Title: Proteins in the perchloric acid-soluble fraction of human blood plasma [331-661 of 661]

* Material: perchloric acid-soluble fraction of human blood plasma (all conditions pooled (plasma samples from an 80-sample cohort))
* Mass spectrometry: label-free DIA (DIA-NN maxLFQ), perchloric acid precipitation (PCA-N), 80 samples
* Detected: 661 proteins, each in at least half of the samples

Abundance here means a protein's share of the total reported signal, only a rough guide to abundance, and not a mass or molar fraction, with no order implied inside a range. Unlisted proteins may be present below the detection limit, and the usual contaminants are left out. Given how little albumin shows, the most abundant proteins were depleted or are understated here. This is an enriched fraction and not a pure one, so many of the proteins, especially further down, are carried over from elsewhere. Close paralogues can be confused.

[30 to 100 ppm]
gene name	usual location
ADAMDEC1	secreted
APOC4	secreted
ATF6	endoplasmic reticulum and Golgi
ATF6B	endoplasmic reticulum and nucleus
BPIFB1	secreted
C6	secreted and target cell membrane
C8A	secreted and target cell membrane
CACNA2D1	membrane and cell membrane
CAVIN2	cytoplasm and cytosol
CCL15	secreted
CCL5	secreted
CD109	cell membrane
CD34	membrane
CD46	cytoplasmic vesicle and secretory vesicle
CDH5	cell junction and adherens junction
COL3A1	secreted and extracellular space
CPB2	secreted
DMKN	secreted
ECM1	secreted and extracellular space
ENG	cell membrane
F13B	secreted
FBLN1	secreted and extracellular space
GP6	cell membrane
GPC5	cell membrane and secreted
GPX3	secreted
H1-2	nucleus and chromosome
HABP2	secreted
HNRNPK	cytoplasm and nucleus
IGF1	secreted
IGFALS	secreted and extracellular space
IGHV3-49	secreted and cell membrane
IGHV3-64D	secreted and cell membrane
IGHV3-72	secreted and cell membrane
IGKV2-30	secreted and cell membrane
IGLV3-1	secreted and cell membrane
IGLV6-57	secreted and cell membrane
KDR	cell junction and endoplasmic reticulum
LBP	secreted and cytoplasmic granule membrane
MAN1A1	Golgi
MYH9	cytoplasm and cytoskeleton
NTRK3	membrane
OLFM1	secreted and synapse
PDCD1LG2	secreted and endomembrane system
PDGFRB	cell membrane and cytoplasmic vesicle
PDLIM7	cytoplasm and cytoskeleton
PI3	secreted
PLA2G1B	secreted
PSAP	lysosome and secreted
RNASE6	secreted and lysosome
SLURP1	secreted
SOD1	cytoplasm and nucleus
SPON1	secreted and extracellular space
SPP1	secreted
TGFBI	secreted and extracellular space
TGFBR2	cell membrane and membrane raft
TMEM25	cell membrane and secreted
TNFRSF21	cell membrane
TUBA4A	cytoplasm and cytoskeleton
TUBB1	cytoplasm and cytoskeleton
TWSG1	secreted
TYRO3	cell membrane
VCAN	secreted and extracellular space

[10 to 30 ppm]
gene name	usual location
ADGRL4	cell membrane
AHNAK	nucleus
ANG	secreted and nucleus
ARHGDIB	cytoplasm and cytosol
ART4	cell membrane
BMP1	Golgi and secreted
BTD	secreted and extracellular space
CAMP	secreted and vesicle
CBLN2	secreted
CCDC80	secreted and extracellular space
CCN3	secreted and cytoplasm
CD14	cell membrane and secreted
CD200R1	cell membrane and secreted
CD276	membrane
CD300A	cell membrane
CD48	cell membrane and membrane raft
CD84	cell membrane
CD99L2	cell membrane and cell junction
CDHR2	apical cell membrane and cell projection
CDON	cell membrane
CEACAM1	cell membrane and lateral cell membrane
CFL1	nucleus and cytoplasm
CHGA	secreted and cytoplasmic vesicle
CHGB	secreted
CLEC4M	cell membrane and secreted
CLPS	secreted
CNDP1	secreted
COL14A1	secreted and extracellular space
COL4A2	secreted and extracellular space
COLEC10	secreted and Golgi
CORO1A	cytoplasm and cytoskeleton
CRP	secreted
CST3	secreted
CTSD	lysosome and melanosome
CTTN	cytoplasm and cytoskeleton
CXCL12	secreted
DAG1	secreted and extracellular space
DNER	cell membrane
ECRG4	secreted and cytoplasm
ELN	secreted and extracellular space
ENO1	cytoplasm and cell membrane
ERVMER34-1	cell membrane and secreted
ESAM	cell junction and adherens junction
F13A1	cytoplasm and secreted
F9	secreted
FABP3	cytoplasm
FAS	cell membrane and membrane raft
FBN1	secreted and extracellular space
FCGR2A	cell membrane
FGFR2	cell membrane and Golgi
FGFR4	cell membrane and endosome
FLNA	cytoplasm and cell cortex
FLT4	cell membrane and cytoplasm
GAPDH	cytoplasm and cytosol
GFRA1	cell membrane and Golgi
GHR	cell membrane and secreted
GKN1	secreted and cytoplasmic granule
GP2	zymogen granule membrane and secreted
GPLD1	secreted
GZMM	secreted and cytoplasmic granule
H1-5	nucleus and chromosome
H2AC20	nucleus and chromosome
H4C1	nucleus and chromosome
HEPACAM2	Golgi and cytoplasm
HGFAC	secreted
HSPB1	cytoplasm and nucleus
HSPG2	secreted and extracellular space
IGFBP6	secreted
IGHV3-13	secreted and cell membrane
IGHV3-38	secreted and cell membrane
IGKV1-16	secreted and cell membrane
IGKV1-17	secreted and cell membrane
IGLV1-36	secreted and cell membrane
IGLV2-18	secreted and cell membrane
IGLV2-23	secreted and cell membrane
IGLV5-37	secreted and cell membrane
IGLV5-45	secreted and cell membrane
IGLV9-49	secreted and cell membrane
ITGA1	membrane
KIAA0319L	cytoplasmic granule membrane and Golgi
KITLG	cell membrane and cytoplasm
L1CAM	cell membrane and cell projection
LAIR1	cell membrane
LAMA2	secreted and extracellular space
LASP1	cytoplasm and cell cortex
LCAT	secreted
LEPR	cell membrane and basolateral cell membrane
LILRB5	membrane
LYPD3	cell membrane
MANF	secreted and endoplasmic reticulum
MASP1	secreted
MCAM	membrane
MENT	secreted
MEPE	secreted and extracellular space
MFAP5	secreted and extracellular space
MT2A/MT1G/MT1X	
MXRA5	secreted
MYLK	cytoplasm and cell projection
NRGN	
NUCB1	Golgi and cytoplasm
OAF	
OPCML	cell membrane
OPTN	cytoplasm and perinuclear region
OSCAR	secreted and cell membrane
PCDH9	cell membrane
PDLIM5	postsynaptic density and presynapse
PIGR	cell membrane and secreted
PKM	cytoplasm and nucleus
PLA2G2A	secreted and cell membrane
PLEK	
PNPLA8	endoplasmic reticulum and mitochondrion
PON3	secreted and extracellular space
PPIA	cytoplasm and secreted
PRG2	secreted and cytoplasmic vesicle
PROC	secreted and Golgi
PTPRB	membrane
PTPRG	membrane
RANBP10	cytoplasm and cytosol
RNASET2	secreted and lysosome
SDC4	membrane and secreted
SDF4	Golgi and cytoplasm
SHBG	secreted
SLC38A10	membrane
SLC39A14	cell membrane and apical cell membrane
SUMO2	nucleus and pml body
SUSD5	membrane
THBS1	secreted and cell surface
THSD1	endosome membrane and cell junction
TNFRSF10C	cell membrane
TPM4	cytoplasm and cytoskeleton
TREML2	cell membrane
TTN	cytoplasm and nucleus
TUBA8	cytoplasm and cytoskeleton
TUBB4B	cytoplasm and cytoskeleton
TXNDC15	cell projection and cilium membrane
TXNDC17	cytoplasm
VAPA	endoplasmic reticulum and cell membrane
VGF	secreted and cytoplasmic vesicle
WFDC2	secreted
YIPF3	cell membrane and cytoplasm

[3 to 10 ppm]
gene	usual location
ADM	secreted
ALDOA	cytoplasm and myofibril
ANPEP	cell membrane
ARMH4	membrane
ASGR2	membrane
BOC	cell membrane
CAST	
CD27	cell membrane
CDH1	cell junction and adherens junction
CDH2	cell membrane and sarcolemma
CETP	secreted
CHAD	secreted and extracellular space
CORO1C	cell membrane and cell projection
CRTAM	cell membrane
CSF2RA	cell membrane and secreted
CTBS	lysosome
CYCS	mitochondrion
DAP	
DIAPH1	cell membrane and cell projection
DMTN	cytoplasm and cytosol
DSC2	cell membrane and cell junction
DTD1	nucleus and cytoplasm
EEF1A1	cytoplasm and nucleus
EFNA1	cell membrane and secreted
EMILIN2	secreted and extracellular space
F11	secreted
F11R	cell junction and tight junction
FCGBP	secreted
FERMT3	cell projection and podosome
FLNC	cytoplasm and membrane
FYB1	cytoplasm and nucleus
GASK1B	Golgi
GFRA2	cell membrane
GGCT	
GIP	secreted
GLRX	cytoplasm
GOLM2	membrane
HAVCR2	cell membrane and cell junction
HBD	
HMGB2	nucleus and chromosome
HNRNPA2B1	nucleus and nucleoplasm
HNRNPC	nucleus
HSPA5	endoplasmic reticulum and melanosome
HSPA6	
HYOU1	endoplasmic reticulum
IFNAR1	cell membrane and late endosome
IGFBP5	secreted and cytoplasm
IGHV1-69	secreted and cell membrane
IGHV3-38-3	secreted and cell membrane
IGHV3-43	secreted and cell membrane
IGHV3-73	secreted and cell membrane
IGKV1-27	secreted and cell membrane
IGKV1D-13/IGKV1-13	secreted and cell membrane
IGKV1D-16	secreted and cell membrane
IGKV6-21	secreted and cell membrane
IGLV10-54	secreted and cell membrane
IGLV4-60	secreted and cell membrane
IGLV5-39	secreted and cell membrane
IGLV7-43	secreted and cell membrane
IL1R1	membrane and cell membrane
IL1RL1	cell membrane and secreted
LDHB	cytoplasm and mitochondrion
LILRA2	cell membrane and secreted
LRRC19	membrane
LRRC4B	membrane and presynaptic cell membrane
LY6D	cell membrane
MADCAM1	membrane
MAGED2	
MUC1	apical cell membrane and secreted
MYRF	endoplasmic reticulum and nucleus
NCAM2	cell membrane
NEO1	cell membrane
NEXN	cytoplasm and cytoskeleton
PKHD1L1	membrane and cell projection
POSTN	Golgi and secreted
PPP1R12A	cytoplasm and cytoskeleton
PRDX6	cytoplasm and lysosome
PRH1	secreted
PRNP	cell membrane and Golgi
PROZ	secreted
PRSS23	secreted
PRTN3	cytoplasmic granule and secreted
PTMS	
PTPN18	nucleus and cytoplasm
SAA1	secreted
SEMA4D	cell membrane
SFRP4	secreted
SFTPD	secreted and extracellular space
SIRPB1	cell membrane
SLAMF7	membrane
SLMAP	cell membrane and sarcolemma
SMPDL3A	secreted
SSC5D	secreted and cytoplasm
STIM1	cell membrane and endoplasmic reticulum
SUSD1	membrane
TFRC	cell membrane and melanosome
TNFRSF14	cell membrane
TNFRSF1A	cell membrane and Golgi
TNFRSF1B	cell membrane and secreted
VIM	cytoplasm and cytoskeleton
VWF	secreted and extracellular space
WDR44	cytoplasm and cytosol
YWHAZ	cytoplasm and melanosome
ZG16B	secreted and cytoplasm

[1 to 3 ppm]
gene	usual location
ALPL	cell membrane and extracellular vesicle membrane
ANXA2	secreted and extracellular space
CFHR5	secreted
CXCL3	secreted
EFNB2	cell membrane and cell junction
EIF5A	cytoplasm and nucleus
F7	secreted
FBLN5	secreted and extracellular space
FHOD1	cytoplasm and cytoskeleton
HSP90AB1	cytoplasm and melanosome
HSPA8	cytoplasm and melanosome
IGKV2-40/IGKV2D-40	secreted and cell membrane
LDHA	cytoplasm
MASP2	secreted
PDAP1	
PFN1	cytoplasm and cytoskeleton
PRDX1	cytoplasm and melanosome
PRDX2	cytoplasm
S100A11	cytoplasm and nucleus
S100A4	secreted and nucleus
SCARA5	cell membrane
SELE	cell membrane
STX7	early endosome membrane
TCTN3	membrane
TPM3	cytoplasm and cytoskeleton